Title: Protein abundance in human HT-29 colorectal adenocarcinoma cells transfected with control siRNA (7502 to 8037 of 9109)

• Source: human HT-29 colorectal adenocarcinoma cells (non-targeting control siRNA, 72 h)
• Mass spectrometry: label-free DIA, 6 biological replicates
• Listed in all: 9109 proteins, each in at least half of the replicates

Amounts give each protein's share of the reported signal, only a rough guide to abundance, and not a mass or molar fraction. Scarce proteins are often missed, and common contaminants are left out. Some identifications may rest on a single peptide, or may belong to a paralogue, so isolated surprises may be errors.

YOD1 [Q5VVQ6]: 6 ppm; AFG1L [Q8WV93]: 6 ppm; RC3H2 [Q9HBD1]: 6 ppm; NOL12 [Q9UGY1]: 6 ppm; SNX13 [Q9Y5W8]: 6 ppm; SATB2 [Q9UPW6]: 6 ppm; SMIM7 [Q9BQ49]: 5.9 ppm; CRTC3 [Q6UUV7]: 5.9 ppm; UBOX5 [O94941]: 5.9 ppm; STARD4 [Q96DR4]: 5.9 ppm; SLC7A7 [Q9UM01]: 5.9 ppm; TSPAN9 [O75954]: 5.9 ppm; PLXNB3 [Q9ULL4]: 5.9 ppm; UCK1 [Q9HA47]: 5.9 ppm; MT-ATP8 [P03928]: 5.9 ppm; PIGB [Q92521]: 5.9 ppm; TNRC6A [Q8NDV7]: 5.9 ppm; TAF13 [Q15543]: 5.9 ppm; APOBEC3F [Q8IUX4]: 5.9 ppm; APOBEC3G [Q9HC16]: 5.9 ppm; NPDC1 [Q9NQX5]: 5.9 ppm; FDX2 [Q6P4F2]: 5.9 ppm; OBI1 [Q5W0B1]: 5.9 ppm; RAB19 [A4D1S5]: 5.9 ppm; DLG5 [Q8TDM6]: 5.9 ppm; RNF10 [Q8N5U6]: 5.9 ppm; NIPAL1 [Q6NVV3]: 5.9 ppm; IMMP2L [Q96T52]: 5.9 ppm.
ABHD5 [Q8WTS1]: 5.9 ppm; NR2F1 [P10589]: 5.9 ppm; SEC11C [Q9BY50]: 5.9 ppm; SOX4 [Q06945]: 5.9 ppm; SLC6A8 [P48029]: 5.9 ppm; BRF1 [Q92994]: 5.9 ppm; CDT1 [Q9H211]: 5.9 ppm; SLC38A9 [Q8NBW4]: 5.8 ppm; THAP4 [Q8WY91]: 5.8 ppm; ZBTB21 [Q9ULJ3]: 5.8 ppm; TRAF7 [Q6Q0C0]: 5.8 ppm; BICDL2 [A1A5D9]: 5.8 ppm; BBS2 [Q9BXC9]: 5.8 ppm; AMN1 [Q8IY45]: 5.8 ppm; RBKS [Q9H477]: 5.8 ppm; TENT4B [Q8NDF8]: 5.8 ppm; NAP1L5 [Q96NT1]: 5.8 ppm; CEMIP [Q8WUJ3]: 5.8 ppm; CCDC174 [Q6PII3]: 5.8 ppm; B4GALT4 [O60513]: 5.8 ppm; CD74 [P04233]: 5.8 ppm; CTDNEP1 [O95476]: 5.8 ppm; GTPBP3 [Q969Y2]: 5.8 ppm; TRIM38 [O00635]: 5.8 ppm; LYRM1 [O43325]: 5.8 ppm; BCL2L2 [Q92843]: 5.8 ppm; NR2C1 [P13056]: 5.8 ppm; SLC35B1 [P78383]: 5.8 ppm.
CCDC61 [Q9Y6R9]: 5.7 ppm; TOR2A [Q5JU69]: 5.7 ppm; DXO [O77932]: 5.7 ppm; SIVA1 [O15304]: 5.7 ppm; JMJD4 [Q9H9V9]: 5.7 ppm; RTN4R [Q9BZR6]: 5.7 ppm; CAMKK1 [Q8N5S9]: 5.7 ppm; TRNAU1AP [Q9NX07]: 5.7 ppm; DENND6A [Q8IWF6]: 5.7 ppm; GAREM1 [Q9H706]: 5.7 ppm; MCRIP2 [Q9BUT9]: 5.7 ppm; DHRSX [Q8N5I4]: 5.7 ppm; KAT6A [Q92794]: 5.7 ppm; BRPF1 [P55201]: 5.7 ppm; DTWD2 [Q8NBA8]: 5.7 ppm; ZBTB9 [Q96C00]: 5.7 ppm; DEGS1 [O15121]: 5.7 ppm; RGS14 [O43566]: 5.7 ppm; USP37 [Q86T82]: 5.7 ppm; BMI1 [P35226]: 5.7 ppm; TMEM260 [Q9NX78]: 5.7 ppm; RBFA [Q8N0V3]: 5.7 ppm; C1orf43 [Q9BWL3]: 5.7 ppm; TBC1D20 [Q96BZ9]: 5.7 ppm; TSNARE1 [Q96NA8]: 5.7 ppm; TNK1 [Q13470]: 5.7 ppm; NFX1 [Q12986]: 5.7 ppm; SETDB2 [Q96T68]: 5.7 ppm.
TMEM38A [Q9H6F2]: 5.6 ppm; BACH1 [O14867]: 5.6 ppm; SREBF1 [P36956]: 5.6 ppm; PTK2B [Q14289]: 5.6 ppm; RNF139 [Q8WU17]: 5.6 ppm; SLC26A6 [Q9BXS9]: 5.6 ppm; PPP2R3C [Q969Q6]: 5.6 ppm; LTBP3 [Q9NS15]: 5.6 ppm; GPATCH2 [Q9NW75]: 5.6 ppm; ALS2 [Q96Q42]: 5.6 ppm; KMT5C [Q86Y97]: 5.6 ppm; CNEP1R1 [Q8N9A8]: 5.6 ppm; CTSL [P07711]: 5.6 ppm; SLC19A2 [O60779]: 5.6 ppm; DOK4 [Q8TEW6]: 5.6 ppm; SPDL1 [Q96EA4]: 5.6 ppm; AMOTL2 [Q9Y2J4]: 5.6 ppm; ARL2BP [Q9Y2Y0]: 5.6 ppm; KSR1 [Q8IVT5]: 5.6 ppm; COMMD1 [Q8N668]: 5.6 ppm; JPH1 [Q9HDC5]: 5.6 ppm; PON3 [Q15166]: 5.6 ppm; C6orf136 [Q5SQH8]: 5.6 ppm; MGAT3 [Q09327]: 5.6 ppm; FCHSD2 [O94868]: 5.6 ppm; ORMDL3 [Q8N138]: 5.6 ppm; YIPF1 [Q9Y548]: 5.6 ppm; PHACTR2 [O75167]: 5.6 ppm.
FANCG [O15287]: 5.6 ppm; SLC16A5 [O15375]: 5.6 ppm; SGPP2 [Q8IWX5]: 5.6 ppm; TGFBR1 [P36897]: 5.6 ppm; GNA15 [P30679]: 5.5 ppm; DDX12P [Q92771]: 5.5 ppm; PLEKHG6 [Q3KR16]: 5.5 ppm; EOGT [Q5NDL2]: 5.5 ppm; SLC2A3 [P11169]: 5.5 ppm, seen in 5 of 6; SETD6 [Q8TBK2]: 5.5 ppm; SBSPON [Q8IVN8]: 5.5 ppm; RUSC1 [Q9BVN2]: 5.5 ppm; PRELID3B [Q9Y3B1]: 5.5 ppm; BCL6 [P41182]: 5.5 ppm; HYCC2 [Q8IXS8]: 5.5 ppm; FGFR4 [P22455]: 5.5 ppm; LRP6 [O75581]: 5.5 ppm; PLXNA3 [P51805]: 5.5 ppm; LPGAT1 [Q92604]: 5.5 ppm; SLC20A1 [Q8WUM9]: 5.5 ppm; MEGF8 [Q7Z7M0]: 5.5 ppm; RGS19 [P49795]: 5.5 ppm; TIGD2 [Q4W5G0]: 5.5 ppm; EME1 [Q96AY2]: 5.5 ppm; MCM10 [Q7L590]: 5.5 ppm; SGMS1 [Q86VZ5]: 5.5 ppm; RPS6KA6 [Q9UK32]: 5.5 ppm, seen in 5 of 6; KRCC1 [Q9NPI7]: 5.4 ppm, seen in 5 of 6.
RAB24 [Q969Q5]: 5.4 ppm; USP20 [Q9Y2K6]: 5.4 ppm; ZNF770 [Q6IQ21]: 5.4 ppm; CLSPN [Q9HAW4]: 5.4 ppm; TRAF3IP1 [Q8TDR0]: 5.4 ppm; ADIPOR1 [Q96A54]: 5.4 ppm; SENP2 [Q9HC62]: 5.4 ppm; SYNJ1 [O43426]: 5.4 ppm; UPP1 [Q16831]: 5.4 ppm; CEP44 [Q9C0F1]: 5.4 ppm; ZBTB11 [O95625]: 5.4 ppm; FAM193B [Q96PV7]: 5.4 ppm; CFLAR [O15519]: 5.4 ppm; NECTIN3 [Q9NQS3]: 5.4 ppm; GOLT1A [Q6ZVE7]: 5.4 ppm; CEP83 [Q9Y592]: 5.4 ppm; CRLS1 [Q9UJA2]: 5.4 ppm; CEP57 [Q86XR8]: 5.4 ppm; CENPM [Q9NSP4]: 5.4 ppm; SP2 [Q02086]: 5.4 ppm; UBTD1 [Q9HAC8]: 5.3 ppm; WRN [Q14191]: 5.3 ppm; IFT172 [Q9UG01]: 5.3 ppm; SCNN1A [P37088]: 5.3 ppm; TPCN1 [Q9ULQ1]: 5.3 ppm; ZNF581 [Q9P0T4]: 5.3 ppm; BMAL1 [O00327]: 5.3 ppm; SLC35D2 [Q76EJ3]: 5.3 ppm.
TTC39A [Q5SRH9]: 5.3 ppm; IL4R [P24394]: 5.3 ppm; VPS13B [Q7Z7G8]: 5.3 ppm; AIF1L [Q9BQI0]: 5.3 ppm; VPS54 [Q9P1Q0]: 5.3 ppm; DEPDC7 [Q96QD5]: 5.3 ppm; ULBP3 [Q9BZM4]: 5.3 ppm; KLHDC10 [Q6PID8]: 5.3 ppm; CENPO [Q9BU64]: 5.3 ppm; STXBP4 [Q6ZWJ1]: 5.3 ppm; KDM4C [Q9H3R0]: 5.3 ppm; BLZF1 [Q9H2G9]: 5.3 ppm; N4BP2L2 [Q92802]: 5.3 ppm; SECISBP2 [Q96T21]: 5.3 ppm; POLL [Q9UGP5]: 5.3 ppm; NFIX [Q14938]: 5.3 ppm; GALNT11 [Q8NCW6]: 5.3 ppm; ZDHHC17 [Q8IUH5]: 5.3 ppm; CEP63 [Q96MT8]: 5.2 ppm; C18orf21 [Q32NC0]: 5.2 ppm; CLEC16A [Q2KHT3]: 5.2 ppm; STARD3 [Q14849]: 5.2 ppm; JUN [P05412]: 5.2 ppm; FIRRM [Q9NSG2]: 5.2 ppm; PIMREG [Q9BSJ6]: 5.2 ppm; XYLB [O75191]: 5.2 ppm; MEF2A [Q02078]: 5.2 ppm; ADCY6 [O43306]: 5.2 ppm.
FAM76A [Q8TAV0]: 5.2 ppm; DUS4L [O95620]: 5.2 ppm; NOMO1 [Q15155]: 5.2 ppm; IFT46 [Q9NQC8]: 5.2 ppm; CA8 [P35219]: 5.2 ppm; WNK4 [Q96J92]: 5.2 ppm; KIAA0930 [Q6ICG6]: 5.2 ppm; PRKAB2 [O43741]: 5.2 ppm; PRADC1 [Q9BSG0]: 5.2 ppm; WDR20 [Q8TBZ3]: 5.2 ppm; TRIM44 [Q96DX7]: 5.2 ppm; SMIM26 [A0A096LP01]: 5.2 ppm; GARRE1 [O15063]: 5.2 ppm; ETV3 [P41162]: 5.2 ppm; CLUAP1 [Q96AJ1]: 5.2 ppm, seen in 5 of 6; NEBL [O76041]: 5.1 ppm; ECM1 [Q16610]: 5.1 ppm; CDHR5 [Q9HBB8]: 5.1 ppm; KIFC3 [Q9BVG8]: 5.1 ppm; ZBED5 [Q49AG3]: 5.1 ppm; PEX10 [O60683]: 5.1 ppm; DNAAF3 [Q8N9W5]: 5.1 ppm; C8orf76 [Q96K31]: 5.1 ppm; ZNF784 [Q8NCA9]: 5.1 ppm; CFAP45 [Q9UL16]: 5.1 ppm; MND1 [Q9BWT6]: 5.1 ppm; ITPKB [P27987]: 5.1 ppm; CMC4 [P56277]: 5.1 ppm.
DHX58 [Q96C10]: 5.1 ppm; SLC12A6 [Q9UHW9]: 5.1 ppm; CACNB2 [Q08289]: 5.1 ppm; OVOL1 [O14753]: 5.1 ppm; PITX1 [P78337]: 5.1 ppm; RHBDD3 [Q9Y3P4]: 5.1 ppm; SCAPER [Q9BY12]: 5.1 ppm; GPX8 [Q8TED1]: 5.1 ppm; PRAP1 [Q96NZ9]: 5.1 ppm; AMT [P48728]: 5.1 ppm; COL9A3 [Q14050]: 5.1 ppm; SOSTDC1 [Q6X4U4]: 5.1 ppm; FOSL2 [P15408]: 5.1 ppm; FBXO42 [Q6P3S6]: 5 ppm; F13A1 [P00488]: 5 ppm; RFX7 [Q2KHR2]: 5 ppm; ABTB2 [Q8N961]: 5 ppm; CEBPA [P49715]: 5 ppm; SOD3 [P08294]: 5 ppm; RILP [Q96NA2]: 5 ppm; SARDH [Q9UL12]: 5 ppm; MSL1 [Q68DK7]: 5 ppm; TYMP [P19971]: 5 ppm; UQCC4 [Q4G0I0]: 5 ppm; PRKCE [Q02156]: 5 ppm; CBLB [Q13191]: 5 ppm; PLEKHJ1 [Q9NW61]: 5 ppm; APC [P25054]: 5 ppm.
RIN2 [Q8WYP3]: 5 ppm; TFPT [P0C1Z6]: 5 ppm; ABHD17C [Q6PCB6]: 5 ppm; ZNF664 [Q8N3J9]: 5 ppm; PTTG1 [O95997]: 5 ppm, seen in 4 of 6; CYBRD1 [Q53TN4]: 5 ppm; HOMER3 [Q9NSC5]: 5 ppm; TBC1D8 [O95759]: 5 ppm; KDM5B [Q9UGL1]: 4.9 ppm; MTNAP1 [Q9BSJ5]: 4.9 ppm; FUNDC1 [Q8IVP5]: 4.9 ppm; SAMTOR [Q1RMZ1]: 4.9 ppm; SKI [P12755]: 4.9 ppm; ADCY3 [O60266]: 4.9 ppm; DENND3 [A2RUS2]: 4.9 ppm; PKN3 [Q6P5Z2]: 4.9 ppm; KLHL12 [Q53G59]: 4.9 ppm; DPY19L3 [Q6ZPD9]: 4.9 ppm; ANKRD39 [Q53RE8]: 4.9 ppm; CETN3 [O15182]: 4.9 ppm; HYAL2 [Q12891]: 4.9 ppm; PEX2 [P28328]: 4.9 ppm; PRSS23 [O95084]: 4.9 ppm; MSANTD3 [Q96H12]: 4.9 ppm, seen in 5 of 6; CDKN2B [P42772]: 4.9 ppm; CTBS [Q01459]: 4.9 ppm; MEX3C [Q5U5Q3]: 4.9 ppm; PEX12 [O00623]: 4.9 ppm.
RELL1 [Q8IUW5]: 4.9 ppm; HS3ST1 [O14792]: 4.9 ppm; ZNF281 [Q9Y2X9]: 4.9 ppm; DCAF12 [Q5T6F0]: 4.9 ppm; KLHL42 [Q9P2K6]: 4.8 ppm; NAB1 [Q13506]: 4.8 ppm; LHFPL2 [Q6ZUX7]: 4.8 ppm; ZNF845 [Q96IR2]: 4.8 ppm; ING5 [Q8WYH8]: 4.8 ppm; LIN37 [Q96GY3]: 4.8 ppm; FOLR1 [P15328]: 4.8 ppm; SLC5A1 [P13866]: 4.8 ppm; STEAP3 [Q658P3]: 4.8 ppm; ITGB1BP1 [O14713]: 4.8 ppm; RPUSD1 [Q9UJJ7]: 4.8 ppm; USH2A [O75445]: 4.8 ppm, seen in 3 of 6; ABCG1 [P45844]: 4.8 ppm; MTLN [Q8NCU8]: 4.8 ppm; HPSE [Q9Y251]: 4.8 ppm; SLC25A29 [Q8N8R3]: 4.8 ppm; SLC35C2 [Q9NQQ7]: 4.8 ppm; TLCD3A [Q8TBR7]: 4.8 ppm, seen in 5 of 6; MAPKAPK5 [Q8IW41]: 4.8 ppm; SPIRE2 [Q8WWL2]: 4.8 ppm; IRF5 [Q13568]: 4.8 ppm; JOSD2 [Q8TAC2]: 4.8 ppm; ZBTB10 [Q96DT7]: 4.8 ppm; C9orf40 [Q8IXQ3]: 4.8 ppm.
BTBD9 [Q96Q07]: 4.8 ppm; E2F2 [Q14209]: 4.8 ppm; RNF168 [Q8IYW5]: 4.8 ppm; TCF7L2 [Q9NQB0]: 4.8 ppm; C9orf72 [Q96LT7]: 4.8 ppm; CTIF [O43310]: 4.8 ppm; ABLIM3 [O94929]: 4.8 ppm; SLC2A6 [Q9UGQ3]: 4.7 ppm; ISYNA1 [Q9NPH2]: 4.7 ppm; DOT1L [Q8TEK3]: 4.7 ppm; ECI2 [O75521]: 4.7 ppm; SLC25A16 [P16260]: 4.7 ppm; DGCR2 [P98153]: 4.7 ppm; DHDDS [Q86SQ9]: 4.7 ppm; MTFR2 [Q6P444]: 4.7 ppm; BAIAP2L2 [Q6UXY1]: 4.7 ppm; PLEKHA3 [Q9HB20]: 4.7 ppm; SPINDOC [Q9BUA3]: 4.7 ppm; PRPF40B [Q6NWY9]: 4.7 ppm; FBXW4 [P57775]: 4.7 ppm; KMT5B [Q4FZB7]: 4.7 ppm; SAYSD1 [Q9NPB0]: 4.7 ppm; ADCK5 [Q3MIX3]: 4.7 ppm; CENPP [Q6IPU0]: 4.7 ppm; GRAMD1A [Q96CP6]: 4.7 ppm; FKBPL [Q9UIM3]: 4.7 ppm; ZDHHC18 [Q9NUE0]: 4.7 ppm; NRGN [Q92686]: 4.7 ppm.
PMS2CL [Q68D20]: 4.7 ppm; ACE [P12821]: 4.7 ppm; CARD6 [Q9BX69]: 4.7 ppm; ADNP2 [Q6IQ32]: 4.7 ppm; NTAN1 [Q96AB6]: 4.7 ppm; GK [P32189]: 4.7 ppm; SNAPC5 [O75971]: 4.7 ppm; TICRR [Q7Z2Z1]: 4.7 ppm; ANO9 [A1A5B4]: 4.7 ppm; JUNB [P17275]: 4.7 ppm; C16orf87 [Q6PH81]: 4.6 ppm; KIZ [Q2M2Z5]: 4.6 ppm; FBXL17 [Q9UF56]: 4.6 ppm; NMES1 [Q9C002]: 4.6 ppm; UBA7 [P41226]: 4.6 ppm; SLC39A3 [Q9BRY0]: 4.6 ppm; TNRC6C [Q9HCJ0]: 4.6 ppm; MTARC1 [Q5VT66]: 4.6 ppm; RNLS [Q5VYX0]: 4.6 ppm; ARL14EP [Q8N8R7]: 4.6 ppm; PRKCH [P24723]: 4.6 ppm; RBSN [Q9H1K0]: 4.6 ppm, seen in 5 of 6; PPP1R9A [Q9ULJ8]: 4.6 ppm; SLC26A2 [P50443]: 4.6 ppm; DNAAF2 [Q9NVR5]: 4.6 ppm; SZT2 [Q5T011]: 4.6 ppm; PCGF1 [Q9BSM1]: 4.6 ppm; NEU3 [Q9UQ49]: 4.6 ppm.
MMP14 [P50281]: 4.6 ppm; NKAPD1 [Q6ZUT1]: 4.6 ppm; RHBDF2 [Q6PJF5]: 4.6 ppm; SKA2 [Q8WVK7]: 4.6 ppm; PLIN2 [Q99541]: 4.6 ppm; NTSR1 [P30989]: 4.6 ppm; RGP1 [Q92546]: 4.6 ppm; SNX30 [Q5VWJ9]: 4.6 ppm; PIK3R2 [O00459]: 4.6 ppm; STK11 [Q15831]: 4.6 ppm; TLCD4 [Q96MV1]: 4.6 ppm, seen in 5 of 6; SLC39A4 [Q6P5W5]: 4.6 ppm; ZNF689 [Q96CS4]: 4.5 ppm; CRYM [Q14894]: 4.5 ppm; RNFT1 [Q5M7Z0]: 4.5 ppm; CDC42EP3 [Q9UKI2]: 4.5 ppm; FGF19 [O95750]: 4.5 ppm; APBA3 [O96018]: 4.5 ppm; PRR11 [Q96HE9]: 4.5 ppm; ADAT3 [Q96EY9]: 4.5 ppm; CLOCK [O15516]: 4.5 ppm; MATN2 [O00339]: 4.5 ppm; DYNC2LI1 [Q8TCX1]: 4.5 ppm; MFHAS1 [Q9Y4C4]: 4.5 ppm; USP6 [P35125]: 4.5 ppm; MOB3A [Q96BX8]: 4.5 ppm; CCDC71 [Q8IV32]: 4.5 ppm; HLA-E [P13747]: 4.5 ppm.
FAM241B [Q96D05]: 4.5 ppm; BTBD10 [Q9BSF8]: 4.5 ppm; TMEM120B [A0PK00]: 4.5 ppm; ARID3A [Q99856]: 4.5 ppm; GPRIN1 [Q7Z2K8]: 4.5 ppm; PDSS1 [Q5T2R2]: 4.5 ppm; RYBP [Q8N488]: 4.5 ppm; MLX [Q9UH92]: 4.5 ppm; DOLK [Q9UPQ8]: 4.5 ppm; SPRED2 [Q7Z698]: 4.5 ppm; PPP1R15B [Q5SWA1]: 4.5 ppm; SCAND1 [P57086]: 4.4 ppm; RFXAP [O00287]: 4.4 ppm; COQ4 [Q9Y3A0]: 4.4 ppm; EPC2 [Q52LR7]: 4.4 ppm; TMEM141 [Q96I45]: 4.4 ppm; NAAA [Q02083]: 4.4 ppm; ZNF280C [Q8ND82]: 4.4 ppm; RBAK [Q9NYW8]: 4.4 ppm; AP5B1 [Q2VPB7]: 4.4 ppm; RBL1 [P28749]: 4.4 ppm; FAM210B [Q96KR6]: 4.4 ppm; TGFBR3 [Q03167]: 4.4 ppm; ADAM22 [Q9P0K1]: 4.4 ppm; RTEL1 [Q9NZ71]: 4.4 ppm; INPP5B [P32019]: 4.4 ppm; NRIP1 [P48552]: 4.4 ppm; ZNF507 [Q8TCN5]: 4.4 ppm.
ST6GALNAC4 [Q9H4F1]: 4.4 ppm; MFSD5 [Q6N075]: 4.4 ppm; ELF4 [Q99607]: 4.4 ppm; MAP7D3 [Q8IWC1]: 4.4 ppm; SPECC1 [Q5M775]: 4.4 ppm; B4GALNT3 [Q6L9W6]: 4.4 ppm; PELI1 [Q96FA3]: 4.4 ppm; HASPIN [Q8TF76]: 4.4 ppm; CADM4 [Q8NFZ8]: 4.4 ppm; ZNF146 [Q15072]: 4.4 ppm; ATM [Q13315]: 4.4 ppm; RCBTB1 [Q8NDN9]: 4.4 ppm; ZDHHC23 [Q8IYP9]: 4.3 ppm; PGCKA1 [Q8IY42]: 4.3 ppm; AKAP5 [P24588]: 4.3 ppm; BRMS1L [Q5PSV4]: 4.3 ppm; PIP4P2 [Q8N4L2]: 4.3 ppm; SLC25A33 [Q9BSK2]: 4.3 ppm; ABCD4 [O14678]: 4.3 ppm; LIAS [O43766]: 4.3 ppm; SUPT3H [O75486]: 4.3 ppm; ACCS [Q96QU6]: 4.3 ppm; TRAF4 [Q9BUZ4]: 4.3 ppm; PSRC1 [Q6PGN9]: 4.3 ppm; MRS2 [Q9HD23]: 4.3 ppm; PRKX [P51817]: 4.3 ppm; CARD8 [Q9Y2G2]: 4.3 ppm; OGFOD2 [Q6N063]: 4.3 ppm.
NEO1 [Q92859]: 4.3 ppm; BACE2 [Q9Y5Z0]: 4.3 ppm; CNTROB [Q8N137]: 4.3 ppm; METTL8 [Q9H825]: 4.3 ppm; SUOX [P51687]: 4.3 ppm; LRR1 [Q96L50]: 4.3 ppm; GIGYF1 [O75420]: 4.3 ppm; HMGXB3 [Q12766]: 4.3 ppm, seen in 5 of 6; CSGALNACT2 [Q8N6G5]: 4.3 ppm; PLEKHM1 [Q9Y4G2]: 4.3 ppm; TBC1D25 [Q3MII6]: 4.3 ppm; MIER3 [Q7Z3K6]: 4.3 ppm; SPIN3 [Q5JUX0]: 4.3 ppm; PSD4 [Q8NDX1]: 4.3 ppm; TADA2A [O75478]: 4.3 ppm; R3HCC1 [Q9Y3T6]: 4.3 ppm; FBXO9 [Q9UK97]: 4.2 ppm; SFR1 [Q86XK3]: 4.2 ppm; NRP1 [O14786]: 4.2 ppm; ZBTB44 [Q8NCP5]: 4.2 ppm; EXOC6B [Q9Y2D4]: 4.2 ppm; KLF4 [O43474]: 4.2 ppm; NEDD9 [Q14511]: 4.2 ppm; PIGH [Q14442]: 4.2 ppm; PJA1 [Q8NG27]: 4.2 ppm; ECHDC2 [Q86YB7]: 4.2 ppm; TMCC3 [Q9ULS5]: 4.2 ppm; TBC1D31 [Q96DN5]: 4.2 ppm.
ANKH [Q9HCJ1]: 4.2 ppm; TCF19 [Q9Y242]: 4.2 ppm; TCEANC2 [Q96MN5]: 4.2 ppm; C15orf61 [A6NNL5]: 4.2 ppm; ALKBH1 [Q13686]: 4.2 ppm; ZNF443 [Q9Y2A4]: 4.2 ppm; PCYOX1L [Q8NBM8]: 4.2 ppm; SLC39A6 [Q13433]: 4.2 ppm; GNPTAB [Q3T906]: 4.2 ppm; UBXN2A [P68543]: 4.2 ppm; ZBTB43 [O43298]: 4.2 ppm, seen in 4 of 6; SAV1 [Q9H4B6]: 4.2 ppm; UBE2F [Q969M7]: 4.2 ppm; VPS35L [Q7Z3J2]: 4.2 ppm; TRAPPC14 [Q8WVR3]: 4.2 ppm; PTPRB [P23467]: 4.2 ppm; SMTN [P53814]: 4.2 ppm; ZC3H3 [Q8IXZ2]: 4.2 ppm; HERC3 [Q15034]: 4.2 ppm; AKIRIN2 [Q53H80]: 4.2 ppm, seen in 5 of 6; JRK [O75564]: 4.1 ppm; SENP7 [Q9BQF6]: 4.1 ppm; HMBOX1 [Q6NT76]: 4.1 ppm; NARF [Q9UHQ1]: 4.1 ppm; TMEM94 [Q12767]: 4.1 ppm; RUBCN [Q92622]: 4.1 ppm; LAT2 [Q9GZY6]: 4.1 ppm; KCTD18 [Q6PI47]: 4.1 ppm.
CMTM8 [Q8IZV2]: 4.1 ppm; FANCF [Q9NPI8]: 4.1 ppm; GORAB [Q5T7V8]: 4.1 ppm; GJB2 [P29033]: 4.1 ppm; NIPAL3 [Q6P499]: 4.1 ppm; CBX6 [O95503]: 4.1 ppm; ABHD4 [Q8TB40]: 4.1 ppm; TMEM53 [Q6P2H8]: 4.1 ppm; FZR1 [Q9UM11]: 4.1 ppm; HACD1 [B0YJ81]: 4.1 ppm; PLEKHG1 [Q9ULL1]: 4.1 ppm; RUNX3 [Q13761]: 4.1 ppm, seen in 5 of 6; SEMA3A [Q14563]: 4.1 ppm; ZNF672 [Q499Z4]: 4.1 ppm; R3HDM4 [Q96D70]: 4.1 ppm; MIGA1 [Q8NAN2]: 4.1 ppm; TMEM39A [Q9NV64]: 4.1 ppm; ZNF280D [Q6N043]: 4.1 ppm; SCEL [O95171]: 4.1 ppm; NAGPA [Q9UK23]: 4.1 ppm; ABRAXAS1 [Q6UWZ7]: 4.1 ppm; MAML1 [Q92585]: 4 ppm; MUTYH [Q9UIF7]: 4 ppm; ADAT1 [Q9BUB4]: 4 ppm; CDIN1 [Q9Y2V0]: 4 ppm; RAB3A [P20336]: 4 ppm; PRCP [P42785]: 4 ppm; MAP2K5 [Q13163]: 4 ppm.
ARHGAP39 [Q9C0H5]: 4 ppm; PDCD7 [Q8N8D1]: 4 ppm; ZFPM1 [Q8IX07]: 4 ppm; MAPK7 [Q13164]: 4 ppm.